# RHTO_03255, Two-component response regulator in Rhodotorula toruloides

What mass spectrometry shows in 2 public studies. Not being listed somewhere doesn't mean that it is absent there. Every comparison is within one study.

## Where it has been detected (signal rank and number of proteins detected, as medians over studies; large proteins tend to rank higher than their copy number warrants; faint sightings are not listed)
  cultured cells  no. 1800 of 3000 (2 studies, 1500 to 2000)

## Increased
  120 h stationary phase vs 48 h exponential phase [Rhodotorula toruloides cells grown on xylose in batch bioreactors]: 1.8-fold (n=3)
  168 h late stationary phase vs 48 h exponential phase [Rhodotorula toruloides cells grown on xylose in batch bioreactors]: 1.8-fold (n=3)